Title: Macaca mulatta HSPG2 – Basement membrane-specific heparan sulfate proteoglycan core protein

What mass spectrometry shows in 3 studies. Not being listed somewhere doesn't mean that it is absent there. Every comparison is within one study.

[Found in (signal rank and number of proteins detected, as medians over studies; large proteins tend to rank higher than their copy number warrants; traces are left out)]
fallopian tube: #200 of 6400 (1 study)
femoral artery: #180 of 3500 (1 study)
femoral vein: #260 of 3300 (1 study)
cerebrospinal fluid: #180 of 750 (1 study)
carotid artery: #680 of 4500 (1 study)
aortic arch: #750 of 4800 (1 study)
thyroid gland: #950 of 5000 (1 study)
uterus: #990 of 4800 (1 study)
duodenum: #1200 of 5900 (1 study)
thymus: #1300 of 6800 (1 study)
pituitary gland: #1500 of 7200 (1 study)
spleen: #1700 of 6400 (1 study)
cecum: #2600 of 6500 (1 study)
superior temporal gyrus: #2700 of 6000 (1 study)
liver: #2500 of 4900 (1 study)
adrenal gland: #4000 of 7100 (1 study)
lung: #4000 of 6200 (1 study)

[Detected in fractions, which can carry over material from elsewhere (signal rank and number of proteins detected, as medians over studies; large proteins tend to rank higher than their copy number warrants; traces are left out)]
amniotic fluid, depleted of abundant proteins: #66 of 1300 (1 study)

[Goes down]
albumin-depleted amniotic fluid from pregnant rhesus macaques; gestation day 110 vs day 85: 1.9-fold (n=7)
albumin-depleted amniotic fluid from pregnant rhesus macaques; gestation day 135 vs day 85: 1.9-fold (n=7)